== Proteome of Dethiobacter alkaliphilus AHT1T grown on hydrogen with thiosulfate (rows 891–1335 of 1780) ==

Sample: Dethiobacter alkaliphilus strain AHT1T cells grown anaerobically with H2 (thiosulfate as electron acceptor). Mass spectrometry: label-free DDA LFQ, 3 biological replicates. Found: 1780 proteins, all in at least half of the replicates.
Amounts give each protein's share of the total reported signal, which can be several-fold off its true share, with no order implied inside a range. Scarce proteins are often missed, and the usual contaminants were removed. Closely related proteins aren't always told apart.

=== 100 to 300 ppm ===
id	name
WP_008513671.1	ATP-binding protein
WP_008513673.1	deoxyguanosinetriphosphate triphosphohydrolase
WP_008513674.1	DNA primase
WP_008513679.1	hypothetical protein
WP_008513688.1	nickel-dependent lactate racemase
WP_008513692.1	class I SAM-dependent methyltransferase
WP_008513697.1	DUF164 domain-containing protein
WP_008513701.1	DUF2294 domain-containing protein
WP_008513707.1	2-oxoacid:acceptor oxidoreductase family protein
WP_008513724.1	cysteine synthase
WP_008513783.1	hypothetical protein
WP_008513785.1	ferrous iron transporter B
WP_008513790.1	DUF4198 domain-containing protein
WP_008513814.1	cupin domain-containing protein
WP_008513822.1	glycoside hydrolase family 125 protein
WP_008513829.1	diguanylate cyclase
WP_008513835.1	HAMP domain-containing histidine kinase
WP_008513954.1	type II toxin-antitoxin system Phd/YefM family antitoxin
WP_008513964.1	DUF3784 domain-containing protein
WP_008513997.1	Uma2 family endonuclease
WP_008514055.1	CdaR family protein
WP_008514057.1	glutamine--fructose-6-phosphate transaminase (isomerizing)
WP_008514062.1	glucosamine-6-phosphate deaminase
WP_008514106.1	DUF1700 domain-containing protein
WP_008514117.1	DUF3365 domain-containing protein
WP_008514143.1	homoserine kinase
WP_008514202.1	DJ-1/PfpI family protein
WP_008514230.1	asparaginase
WP_008514244.1	dihydroneopterin aldolase
WP_008514250.1	aminodeoxychorismate synthase, component I
WP_008514259.1	Glu/Leu/Phe/Val dehydrogenase
WP_008514274.1	UvrD-helicase domain-containing protein
WP_008514278.1	Uma2 family endonuclease
WP_008514279.1	exonuclease SbcCD subunit D
WP_008514317.1	hypothetical protein
WP_008514326.1	hypothetical protein
WP_008514328.1	hypothetical protein
WP_008514329.1	hypothetical protein
WP_008514331.1	DUF4007 family protein
WP_008514335.1	phosphoadenosine phosphosulfate reductase family protein
WP_008514347.1	cysteine desulfurase
WP_008514361.1	hypothetical protein
WP_008514383.1	3-oxoacyl-ACP reductase FabG
WP_008514412.1	tryptophan synthase subunit alpha
WP_008514482.1	aminotransferase class V-fold PLP-dependent enzyme
WP_008514600.1	DUF4179 domain-containing protein
WP_008514647.1	universal stress protein
WP_008514664.1	NADH dehydrogenase
WP_008514673.1	flavodoxin family protein
WP_008514691.1	HAMP domain-containing histidine kinase
WP_008514697.1	DNA mismatch repair protein MutS domain protein
WP_008514704.1	NAD-dependent deacylase
WP_008514761.1	adenosylmethionine decarboxylase
WP_008514808.1	nucleotidyltransferase domain-containing protein
WP_008514818.1	methyl-accepting chemotaxis protein
WP_008514850.1	1-acyl-sn-glycerol-3-phosphate acyltransferase
WP_008514869.1	bifunctional adenosylcobinamide kinase/adenosylcobinamide-phosphate guanylyltransferase
WP_008514879.1	precorrin-3B C(17)-methyltransferase
WP_008514918.1	CBS domain-containing protein
WP_008514925.1	anti-sigma F factor
WP_008514930.1	thymidine phosphorylase
WP_008514933.1	site-specific tyrosine recombinase XerD
WP_008514961.1	DNA repair protein RecN
WP_008514963.1	NAD(+)/NADH kinase
WP_008515009.1	Xaa-Pro peptidase family protein
WP_008515031.1	DUF4115 domain-containing protein
WP_008515102.1	prepilin-type N-terminal cleavage/methylation domain-containing protein
WP_008515138.1	DUF4956 domain-containing protein
WP_008515145.1	cobalamin-dependent protein
WP_008515146.1	lysine 5,6-aminomutase subunit alpha
WP_008515193.1	carbon-nitrogen family hydrolase
WP_008515222.1	DUF362 domain-containing protein
WP_008515224.1	sigma 54-interacting transcriptional regulator
WP_008515227.1	KamA family radical SAM protein
WP_008515234.1	hypothetical protein
WP_008515236.1	ABC transporter ATP-binding protein
WP_008515240.1	ABC transporter ATP-binding protein
WP_008515290.1	HDIG domain-containing protein
WP_008515292.1	PhoH family protein
WP_008515303.1	nodulation protein NfeD
WP_008515308.1	hypothetical protein
WP_008515315.1	tRNA (N(6)-L-threonylcarbamoyladenosine(37)-C(2))-methylthiotransferase MtaB
WP_008515361.1	ribonuclease HI
WP_008515406.1	SLBB domain-containing protein
WP_008515445.1	nicotinate-nucleotide adenylyltransferase
WP_008515458.1	Rne/Rng family ribonuclease
WP_008515462.1	TIGR03960 family B12-binding radical SAM protein
WP_008515475.1	penicillin-binding protein 2
WP_008515488.1	NADH dehydrogenase
WP_008515531.1	XTP/dITP diphosphatase
WP_008515562.1	aspartate carbamoyltransferase catalytic subunit
WP_008515618.1	protein arginine kinase
WP_008515627.1	Xaa-Pro peptidase family protein
WP_008515653.1	VWA domain-containing protein
WP_008515664.1	phosphoribosyltransferase
WP_008515719.1	excinuclease ABC subunit UvrA
WP_008515747.1	2,3-bisphosphoglycerate-independent phosphoglycerate mutase
WP_008515761.1	type II toxin-antitoxin system VapB family antitoxin
WP_008515799.1	hypothetical protein
WP_008515800.1	cell wall-binding repeat-containing protein
WP_008515841.1	alpha/beta hydrolase
WP_008515855.1	PilZ domain-containing protein
WP_008515879.1	ABC-F family ATP-binding cassette domain-containing protein
WP_008515891.1	FtsX-like permease family protein
WP_008515893.1	PASTA domain-containing protein
WP_008515950.1	winged helix-turn-helix domain-containing protein
WP_008515960.1	ABC transporter ATP-binding protein
WP_008515970.1	ABC transporter ATP-binding protein
WP_008515972.1	hydrolase
WP_008515999.1	anaerobic ribonucleoside-triphosphate reductase activating protein
WP_008516011.1	ATP-binding cassette domain-containing protein
WP_008516042.1	division/cell wall cluster transcriptional repressor MraZ
WP_008516111.1	LapA family protein
WP_008516116.1	hypothetical protein
WP_008516120.1	3-dehydroquinate synthase
WP_008516138.1	histidinol dehydrogenase
WP_008516156.1	diaminopimelate epimerase
WP_008516271.1	energy-coupling factor transporter ATPase
WP_008516272.1	energy-coupling factor transporter ATPase
WP_008516438.1	cell wall-binding repeat-containing protein
WP_008516484.1	hypothetical protein
WP_008516491.1	NAD(P)H-binding protein
WP_008516499.1	CpsD/CapB family tyrosine-protein kinase
WP_008516508.1	LCP family protein
WP_008516536.1	sugar phosphate nucleotidyltransferase
WP_008516596.1	Na/Pi cotransporter family protein
WP_008516682.1	DNA helicase RecQ
WP_008516684.1	amino acid ABC transporter ATP-binding protein
WP_008516695.1	molybdopterin-dependent oxidoreductase
WP_008516776.1	N-acetyl-gamma-glutamyl-phosphate reductase
WP_008516809.1	5-(carboxyamino)imidazole ribonucleotide synthase
WP_008516811.1	5-(carboxyamino)imidazole ribonucleotide mutase
WP_008516905.1	FAD-binding protein
WP_008516909.1	ABC-F family ATP-binding cassette domain-containing protein
WP_008517018.1	stage V sporulation protein S
WP_008517020.1	chromosome segregation protein SMC
WP_008517027.1	ribosome maturation factor RimM
WP_008517030.1	signal peptidase I
WP_008517074.1	citramalate synthase
WP_008517122.1	cell division protein FtsA, partial
WP_008517128.1	spore coat protein
WP_008517138.1	multiheme cytochrome
WP_008517156.1	glutamate 5-kinase
WP_008517166.1	hypothetical protein
WP_008517169.1	DUF4236 domain-containing protein
WP_008517184.1	class II aldolase/adducin family protein
WP_008517199.1	ABC transporter ATP-binding protein
WP_008517210.1	bifunctional enoyl-CoA hydratase/phosphate acetyltransferase
WP_008517237.1	response regulator transcription factor
WP_008517277.1	histidine--tRNA ligase
WP_008517302.1	pyridoxal 5-phosphate synthase glutaminase subunit PdxT
WP_008517307.1	hypothetical protein
WP_008517354.1	tRNA uridine-5-carboxymethylaminomethyl(34) synthesis GTPase MnmE
WP_008517357.1	tRNA uridine-5-carboxymethylaminomethyl(34) synthesis enzyme MnmG
WP_008517360.1	16S rRNA (guanine(527)-N(7))-methyltransferase RsmG
WP_008517368.1	DUF4446 family protein
WP_008517374.1	YkuS family protein
WP_008517401.1	response regulator transcription factor
WP_008517406.1	two-component system activity regulator YycH
WP_008517438.1	NAD(P)/FAD-dependent oxidoreductase
WP_008517450.1	SagB/ThcOx family dehydrogenase
WP_008517460.1	ABC transporter ATP-binding protein
WP_008517467.1	tRNA 4-thiouridine(8) synthase ThiI
WP_008517490.1	cupin
WP_008517515.1	DUF3048 domain-containing protein
WP_008517541.1	asparagine synthase (glutamine-hydrolyzing)
WP_008517544.1	tetratricopeptide repeat protein
WP_008517590.1	glutamine-hydrolyzing carbamoyl-phosphate synthase small subunit
WP_008517600.1	amino acid ABC transporter ATP-binding protein
WP_008517623.1	23S rRNA (guanosine(2251)-2-O)-methyltransferase RlmB
WP_008517671.1	methionyl-tRNA formyltransferase
WP_008517731.1	methylenetetrahydrofolate--tRNA-(uracil(54)-C(5))-methyltransferase (FADH(2)-oxidizing) TrmFO
WP_008517759.1	1-deoxy-D-xylulose-5-phosphate reductoisomerase
WP_008517762.1	RIP metalloprotease RseP
WP_008517763.1	flavodoxin-dependent (E)-4-hydroxy-3-methylbut-2-enyl-diphosphate synthase
WP_008517765.1	glycosyltransferase family 2 protein
WP_008517773.1	ribosomal L7Ae/L30e/S12e/Gadd45 family protein
WP_008517810.1	hypothetical protein
WP_008517856.1	nucleoside triphosphate pyrophosphohydrolase
WP_008517869.1	S1 RNA-binding domain-containing protein
WP_008518027.1	FMN-binding protein
WP_008518037.1	YwbE family protein
WP_008518049.1	lysine 2,3-aminomutase
WP_008518052.1	DNA polymerase III subunit gamma/tau
WP_008518099.1	TatD family hydrolase
WP_008518126.1	4-(cytidine 5-diphospho)-2-C-methyl-D-erythritol kinase
WP_008518139.1	aminoacyl-tRNA hydrolase
WP_008518141.1	prephenate dehydratase
WP_008518162.1	aminotransferase class I/II-fold pyridoxal phosphate-dependent enzyme
WP_008518186.1	flagellar motor switch phosphatase FliY
WP_008518188.1	flagellar motor switch protein FliN
WP_008518189.1	flagellar motor switch protein FliM
WP_008518192.1	FapA family protein
WP_008518282.1	flagellar filament capping protein FliD
WP_008518328.1	PHP domain-containing protein
WP_008518367.1	4Fe-4S dicluster domain-containing protein
WP_008518402.1	YggT family protein
WP_008518406.1	YggS family pyridoxal phosphate-dependent enzyme, partial
WP_008518461.1	helix-turn-helix transcriptional regulator
WP_008518464.1	hypothetical protein
WP_008518500.1	pyridoxal phosphate-dependent aminotransferase
WP_008518505.1	FAD-dependent oxidoreductase
WP_008518639.1	DUF4242 domain-containing protein
WP_008518663.1	DUF166 domain-containing protein
WP_008518767.1	hypoxanthine phosphoribosyltransferase
WP_008518777.1	AbrB/MazE/SpoVT family DNA-binding domain-containing protein
WP_008518811.1	hypothetical protein
WP_008518866.1	tRNA guanosine(34) transglycosylase Tgt
WP_008518877.1	Holliday junction branch migration DNA helicase RuvB
WP_008519012.1	pilus assembly protein TadG-related protein
WP_008519019.1	response regulator transcription factor
WP_008519028.1	deoxyribonuclease IV
WP_008519107.1	FAD-dependent oxidoreductase
WP_008519202.1	ABC transporter ATP-binding protein
WP_008519271.1	hypothetical protein
WP_008519284.1	transcription repressor NadR
WP_040378333.1	2-oxoacid:acceptor oxidoreductase family protein
WP_040378415.1	rRNA pseudouridine synthase
WP_040378636.1	UDP-N-acetylmuramoyl-tripeptide--D-alanyl-D-alanine ligase
WP_040378645.1	serine/threonine-protein phosphatase
WP_040378724.1	transcriptional repressor
WP_040378759.1	rod shape-determining protein MreB
WP_040378787.1	enoyl-CoA hydratase/isomerase family protein
WP_040378884.1	D-amino-acid transaminase
WP_040379119.1	PilZ domain-containing protein
WP_040379136.1	P-II family nitrogen regulator
WP_040379329.1	helix-turn-helix transcriptional regulator
WP_050780743.1	hypothetical protein
WP_050780823.1	transcription-repair coupling factor, partial
WP_050780836.1	diphthine--ammonia ligase
WP_083798759.1	RNA polymerase sporulation sigma factor SigH
WP_083798834.1	endolytic transglycosylase MltG
WP_143753326.1	hypothetical protein
WP_143753356.1	tryptophan synthase subunit beta
WP_143753373.1	YqeG family HAD IIIA-type phosphatase
WP_143753410.1	chorismate synthase
WP_143753468.1	sigma 54-interacting transcriptional regulator
WP_148225679.1	dipeptide ABC transporter ATP-binding protein
WP_161598027.1	histone deacetylase
WP_196776593.1	aspartate aminotransferase family protein
WP_196776604.1	RNase adapter RapZ
WP_196776606.1	16S rRNA (cytosine(1402)-N(4))-methyltransferase RsmH
WP_196776608.1	bifunctional phosphoribosyl-AMP cyclohydrolase/phosphoribosyl-ATP diphosphatase HisIE
WP_196776617.1	ketoacyl-ACP synthase III
WP_243441133.1	SMC-Scp complex subunit ScpB
WP_243441141.1	peptide chain release factor 2
WP_243441147.1	B12-binding domain-containing radical SAM protein

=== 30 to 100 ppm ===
gene_or_accession	protein_name
WP_008513709.1	4Fe-4S binding protein
WP_008513718.1	HD domain-containing protein
WP_008513805.1	YopX family protein
WP_008513811.1	glycerate kinase
WP_008513813.1	TetR/AcrR family transcriptional regulator
WP_008513825.1	carbon-nitrogen hydrolase family protein
WP_008513879.1	epoxyqueuosine reductase
WP_008513922.1	nitroreductase family protein
WP_008513950.1	TetR/AcrR family transcriptional regulator
WP_008513993.1	cobalamin-dependent protein
WP_008514022.1	L-2-amino-thiazoline-4-carboxylic acid hydrolase
WP_008514037.1	geranylgeranylglyceryl/heptaprenylglyceryl phosphate synthase
WP_008514048.1	AmmeMemoRadiSam system protein A
WP_008514095.1	nitroreductase family protein
WP_008514111.1	class I SAM-dependent RNA methyltransferase
WP_008514115.1	hypothetical protein
WP_008514148.1	alanine racemase
WP_008514152.1	type II toxin-antitoxin system PemK/MazF family toxin
WP_008514178.1	hydroxyethylthiazole kinase
WP_008514206.1	ABC transporter ATP-binding protein
WP_008514215.1	J domain-containing protein
WP_008514221.1	hypothetical protein
WP_008514225.1	B12-binding domain-containing radical SAM protein
WP_008514242.1	dihydropteroate synthase
WP_008514252.1	aminotransferase class IV
WP_008514273.1	PD-(D/E)XK nuclease family protein
WP_008514275.1	nucleotidyltransferase domain-containing protein
WP_008514312.1	DUF2726 domain-containing protein
WP_008514318.1	hypothetical protein
WP_008514339.1	hypothetical protein
WP_008514409.1	indole-3-glycerol phosphate synthase TrpC
WP_008514433.1	competence/damage-inducible protein A
WP_008514444.1	TIGR00282 family metallophosphoesterase
WP_008514459.1	biotin/lipoyl-binding protein
WP_008514498.1	DNA mismatch repair protein MutS
WP_008514500.1	DNA mismatch repair endonuclease MutL
WP_008514535.1	ROK family protein
WP_008514634.1	serine hydrolase
WP_008514698.1	YsnF/AvaK domain-containing protein
WP_008514733.1	ATP-binding cassette domain-containing protein
WP_008514737.1	thiamine pyrophosphate-dependent enzyme
WP_008514744.1	TRAP transporter permease
WP_008514887.1	precorrin-6y C5,15-methyltransferase (decarboxylating) subunit CbiE
WP_008514894.1	heme ABC transporter ATP-binding protein
WP_008514920.1	acyl-CoA dehydratase activase-related protein
WP_008514965.1	TlyA family RNA methyltransferase
WP_008515013.1	shikimate kinase
WP_008515015.1	CBS domain-containing protein
WP_008515052.1	hypothetical protein
WP_008515096.1	hypothetical protein
WP_008515143.1	3-keto-5-aminohexanoate cleavage protein
WP_008515158.1	thiazole synthase
WP_008515205.1	hypothetical protein
WP_008515206.1	M23 family metallopeptidase
WP_008515230.1	ammonia-forming cytochrome c nitrite reductase subunit c552
WP_008515318.1	50S ribosomal protein L11 methyltransferase
WP_008515341.1	DNA polymerase III subunit delta
WP_008515393.1	hypothetical protein
WP_008515395.1	hypothetical protein
WP_008515440.1	LCP family protein
WP_008515478.1	rod shape-determining protein MreC
WP_008515546.1	ABC transporter ATP-binding protein
WP_008515563.1	DUF3786 domain-containing protein
WP_008515574.1	HD domain-containing protein
WP_008515581.1	response regulator transcription factor
WP_008515619.1	UvrB/UvrC motif-containing protein
WP_008515623.1	MgtC/SapB family protein
WP_008515705.1	cell division ATP-binding protein FtsE
WP_008515739.1	DNA-binding protein WhiA
WP_008515778.1	ketopantoate reductase family protein
WP_008515811.1	cobalamin-dependent protein
WP_008515815.1	TetR/AcrR family transcriptional regulator
WP_008515842.1	helix-turn-helix domain-containing protein
WP_008515844.1	ATP-binding cassette domain-containing protein
WP_008515846.1	ABC transporter permease
WP_008515880.1	NAD(P)(+) transhydrogenase (Re/Si-specific) subunit beta
WP_008515892.1	ABC transporter ATP-binding protein
WP_008515952.1	nitrilase
WP_008516044.1	hypothetical protein
WP_008516071.1	sulfurtransferase TusA family protein
WP_008516072.1	cysteine synthase A
WP_008516079.1	M67 family metallopeptidase
WP_008516106.1	bifunctional (p)ppGpp synthetase/guanosine-3,5-bis(diphosphate) 3-pyrophosphohydrolase
WP_008516140.1	ATP phosphoribosyltransferase regulatory subunit
WP_008516160.1	cytochrome c3 family protein
WP_008516170.1	amidohydrolase
WP_008516241.1	cytochrome c biogenesis protein CcsA
WP_008516261.1	hypothetical protein
WP_008516367.1	glucose-6-phosphate isomerase
WP_008516370.1	type I glyceraldehyde-3-phosphate dehydrogenase
WP_008516388.1	enoyl-CoA hydratase-related protein
WP_008516429.1	glucose-6-phosphate isomerase
WP_008516455.1	hypothetical protein
WP_008516511.1	GDP-mannose 4,6-dehydratase
WP_008516545.1	MaoC family dehydratase
WP_008516605.1	DUF1385 domain-containing protein
WP_008516620.1	4Fe-4S binding protein
WP_008516647.1	ABC transporter permease
WP_008516648.1	ABC transporter permease
WP_008516654.1	DUF6508 domain-containing protein
WP_008516691.1	[FeFe] hydrogenase H-cluster maturation GTPase HydF
WP_008516728.1	ABC transporter ATP-binding protein
WP_008516738.1	PAS domain S-box protein
WP_008516764.1	Asp23/Gls24 family envelope stress response protein
WP_008516774.1	leucine-rich repeat domain-containing protein
WP_008516781.1	glutamate racemase
WP_008516854.1	CoA transferase, partial
WP_008516889.1	DNA polymerase III subunit alpha
WP_008516901.1	GGDEF domain-containing protein
WP_008516925.1	hypothetical protein
WP_008517002.1	ACP S-malonyltransferase
WP_008517016.1	ribonuclease III
WP_008517028.1	tRNA (guanosine(37)-N1)-methyltransferase TrmD
WP_008517047.1	SpoIID/LytB domain-containing protein
WP_008517054.1	NUDIX domain-containing protein
WP_008517102.1	flotillin-like FloA family protein
WP_008517108.1	ketopantoate reductase family protein
WP_008517116.1	BlaI/MecI/CopY family transcriptional regulator
WP_008517124.1	MBL fold metallo-hydrolase
WP_008517192.1	Uma2 family endonuclease
WP_008517204.1	diguanylate cyclase
WP_008517208.1	hypothetical protein
WP_008517221.1	hypothetical protein
WP_008517242.1	N-acetylmuramoyl-L-alanine amidase
WP_008517297.1	ATP-binding protein
WP_008517362.1	nucleoid occlusion protein
WP_008517408.1	two-component system regulatory protein YycI
WP_008517429.1	cold shock domain-containing protein
WP_008517434.1	nitrilase
WP_008517465.1	aldehyde ferredoxin oxidoreductase family protein
WP_008517510.1	potassium channel protein
WP_008517528.1	TetR/AcrR family transcriptional regulator
WP_008517566.1	DctP family TRAP transporter solute-binding subunit
WP_008517567.1	response regulator
WP_008517610.1	2-C-methyl-D-erythritol 2,4-cyclodiphosphate synthase
WP_008517648.1	helix-turn-helix domain-containing protein
WP_008517650.1	fibronectin-binding domain-containing protein
WP_008517682.1	ribosome small subunit-dependent GTPase A
WP_008517724.1	polysaccharide deacetylase family protein
WP_008517785.1	bifunctional riboflavin kinase/FAD synthetase
WP_008517802.1	dUTP diphosphatase
WP_008517889.1	molybdenum cofactor guanylyltransferase
WP_008517891.1	molybdopterin-guanine dinucleotide biosynthesis protein B
WP_008517915.1	hypothetical protein
WP_008517917.1	biotin--[acetyl-CoA-carboxylase] ligase
WP_008517933.1	Na+/H+ antiporter subunit E
WP_008518057.1	recombination mediator RecR
WP_008518084.1	dTMP kinase
WP_008518093.1	16S rRNA (cytidine(1402)-2-O)-methyltransferase
WP_008518114.1	LysM peptidoglycan-binding domain-containing protein
WP_008518173.1	chemotaxis protein CheD
WP_008518200.1	RNA polymerase sigma factor FliA
WP_008518203.1	MinD/ParA family protein
WP_008518224.1	FliM/FliN family flagellar motor switch protein
WP_008518248.1	flagellar M-ring protein FliF
WP_008518260.1	flagellar export chaperone FliS
WP_008518283.1	flagellar biosynthesis anti-sigma factor FlgM
WP_008518304.1	FAD-binding protein
WP_008518384.1	RluA family pseudouridine synthase
WP_008518441.1	CBS domain-containing protein
WP_008518454.1	ABC transporter ATP-binding protein
WP_008518548.1	thioredoxin domain-containing protein
WP_008518552.1	cadmium-translocating P-type ATPase
WP_008518570.1	DNA helicase PcrA, partial
WP_008518613.1	polysaccharide deacetylase family protein
WP_008518706.1	ABC transporter ATP-binding protein
WP_008518729.1	ABC transporter ATP-binding protein
WP_008518733.1	ribbon-helix-helix protein, CopG family
WP_008518869.1	tRNA preQ1(34) S-adenosylmethionine ribosyltransferase-isomerase QueA
WP_008518884.1	DUF3786 domain-containing protein
WP_008518892.1	30S ribosomal protein S12 methylthiotransferase RimO
WP_008518901.1	DNA translocase FtsK
WP_008518937.1	U32 family peptidase
WP_008518962.1	dephospho-CoA kinase
WP_008519039.1	DUF1786 domain-containing protein
WP_008519041.1	pseudouridine-5-phosphate glycosidase
WP_008519113.1	C-GCAxxG-C-C family protein
WP_008519145.1	tetratricopeptide repeat protein
WP_008519162.1	hypothetical protein
WP_008519176.1	Uma2 family endonuclease
WP_008519199.1	ABC transporter permease
WP_040378241.1	purine/pyrimidine permease
WP_040378247.1	CBS domain-containing protein
WP_040378267.1	50S ribosome-binding GTPase
WP_040378331.1	dipeptidase
WP_040378360.1	tRNA (N6-isopentenyl adenosine(37)-C2)-methylthiotransferase MiaB
WP_040378361.1	
WP_040378482.1	DNA repair protein RadA
WP_040379121.1	OmpA family protein
WP_040379318.1	ADP-ribosylglycohydrolase family protein
WP_040379339.1	ABC transporter ATP-binding protein
WP_050780756.1	GDSL-type esterase/lipase family protein
WP_050780841.1	Imm40 family immunity protein
WP_143753483.1	IS3 family transposase
WP_161598023.1	hydroxymethylglutaryl-CoA lyase
WP_161598029.1	TetR/AcrR family transcriptional regulator
WP_161598037.1	DUF2889 domain-containing protein
WP_174258571.1	cysteine-rich small domain-containing protein